**clpP (ATP-dependent Clp protease proteolytic subunit) in Bacillus subtilis [P80244]**

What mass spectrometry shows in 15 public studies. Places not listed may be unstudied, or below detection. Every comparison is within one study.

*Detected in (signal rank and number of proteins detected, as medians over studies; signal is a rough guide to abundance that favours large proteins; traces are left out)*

  pellicle biofilm [no. 140 of 2500 (1 study)]
  spores and germinating cells [no. 120 of 1500 (1 study)]
  spores [no. 130 of 1500 (2 studies, 120 to 140)]
  cultured cells [no. 160 of 1600 (9 studies, middle half 110 to 190)]

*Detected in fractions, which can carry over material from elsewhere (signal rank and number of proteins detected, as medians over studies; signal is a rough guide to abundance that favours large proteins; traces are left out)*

  cultured cells, soluble fraction [no. 150 of 1700 (1 study)]
  cultured cells, cytosol [no. 180 of 930 (2 studies, 140 to 220)]

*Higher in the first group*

  1 mM diamide for 1 h vs untreated control [cytosolic proteins of Bacillus subtilis 168 trp+ grown in Belitsky minimal medium]: 1.6× (n=3)
  3% ethanol (60 min) vs untreated [Bacillus subtilis PY79 wild-type cells]: 3.7× (n=3)
  3% ethanol (60 min) vs untreated, in stressosome deletion strain [Bacillus subtilis PY79 cells with clean deletion of rsbRA-rsbS and all other stressosome components]: 3.5× (n=3)
  3% ethanol (60 min) vs untreated, in rsbRA/rsbS stop-codon strain [Bacillus subtilis PY79 cells with stop codons in rsbRA and rsbS and deletion of other stressosome components]: 4.2× (n=3)
  15 min at 54 °C vs before heat shock, wild type [Bacillus subtilis cultures grown in LB medium at 37 °C]: 6.8× (n=3)
  30 min at 54 °C vs before heat shock, wild type [Bacillus subtilis cultures grown in LB medium at 37 °C]: 7.9× (n=3)
  60 min at 54 °C vs before heat shock, wild type [Bacillus subtilis cultures grown in LB medium at 37 °C]: 6.9× (n=3)
  15 min at 54 °C vs before heat shock, ymcA deletion [Bacillus subtilis cultures grown in LB medium at 37 °C]: 6.1× (n=3); this study has 2 more such comparisons
  transition phase vs late exponential phase, (p)ppGpp0 mutant [Bacillus subtilis 168 cells grown in LB]: 2× (n=4)